# Caenorhabditis elegans semo-1 – Methanethiol oxidase

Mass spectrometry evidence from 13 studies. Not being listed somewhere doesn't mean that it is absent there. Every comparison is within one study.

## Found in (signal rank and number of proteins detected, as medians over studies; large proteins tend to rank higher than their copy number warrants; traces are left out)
- whole animal: no. 1100 of 5000 (3 studies, 440 to 1200)
- whole organism: no. 1000 of 4300 (4 studies, 680 to 1900)
- whole worm: no. 840 of 1400 (1 study)
- whole body: no. 840 of 1200 (3 studies, 330 to 950)
- gonad: no. 1300 of 2500 (1 study)

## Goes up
- vhl-1(ok161) mutant vs wild type — young adult Caenorhabditis elegans worms — 4.7-fold (n=3)

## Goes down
- adult day 10 vs adult day 1 — single whole adult Caenorhabditis elegans worms — 2.1-fold (n=10)
- adult day 10 vs adult day 5 — single whole adult Caenorhabditis elegans worms — 3.2-fold (n=10)
- ufd-3 mutant vs wild type — whole Caenorhabditis elegans worms — 2.2-fold (n=3)

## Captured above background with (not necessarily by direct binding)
- UV-crosslinked vs non-crosslinked oligo(dT) capture, vhl-1(ok161) mutant — oligo(dT) pull-downs from young adult vhl-1(ok161) mutant Caenorhabditis elegans worms — 5.9-fold (n=2)